Title: msrB – Peptide methionine sulfoxide reductase MsrB in Staphylococcus aureus

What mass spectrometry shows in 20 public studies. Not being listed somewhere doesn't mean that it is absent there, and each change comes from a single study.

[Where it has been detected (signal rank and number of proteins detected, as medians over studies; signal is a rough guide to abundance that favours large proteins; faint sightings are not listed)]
cultured cells [rank 430 of 1400 (18 studies, middle half 330 to 510)]

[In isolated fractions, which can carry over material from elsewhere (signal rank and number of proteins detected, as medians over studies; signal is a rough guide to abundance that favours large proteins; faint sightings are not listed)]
cultured cells, cell surface [rank 220 of 750 (1 study)]

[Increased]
crizotinib (0.5x MIC, 1 h) vs untreated — S. aureus Newman cultured in TSB — 1.9x (n=3)
monensin-resistant mutant 2 vs susceptible parent strain — Staphylococcus aureus USA300 JE2 strains grown in Mueller-Hinton broth — 1.8x (n=2)
monensin-resistant mutant 3 vs susceptible parent strain — Staphylococcus aureus USA300 JE2 strains grown in Mueller-Hinton broth — 1.9x (n=2)
monensin-resistant mutant 4 vs susceptible parent strain — Staphylococcus aureus USA300 JE2 strains grown in Mueller-Hinton broth — 2.5x (n=2)
vancomycin (8 µg/mL, 30 min) vs untreated — cultures of vancomycin-intermediate Staphylococcus aureus strain JKD6008 grown in Mueller-Hinton medium — 1.7x (n=3)
3.13 µM I16 vs DMSO, exponential phase — Staphylococcus aureus NCTC 8325 cultures in exponential growth phase — 3.7x (n=3)
3.13 µM I16 vs DMSO, stationary phase — Staphylococcus aureus NCTC 8325 cultures in stationary growth phase — 2.7x (n=3)
16 h vs 3 h of growth — cells of Staphylococcus aureus USA300 LAC grown in TSB — 1.7x (n=4)
16 h vs 3 h of growth — secreted proteins from Staphylococcus aureus USA300 LAC cultures grown in TSB — 3.7x (n=4)
growth on bovine serum vs growth on BHI — Staphylococcus aureus JE2 (MRSA) cultures grown on agar — 2.8x (n=5)

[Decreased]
ciprofloxacin-resistant vs ciprofloxacin-sensitive strain, both in TSB medium — ciprofloxacin-resistant Staphylococcus aureus (strain NCTC 8325 background) vs ciprofloxacin-sensitive Staphylococcus aureus (strain NCTC 8325 background) — 1.7x (n=3)
growth in milk vs growth on BHI — Staphylococcus aureus JE2 (MRSA) cultures grown on agar — 3.9x (n=5)
growth in milk vs growth on bovine serum — Staphylococcus aureus JE2 (MRSA) cultures grown on agar — 10x (n=5)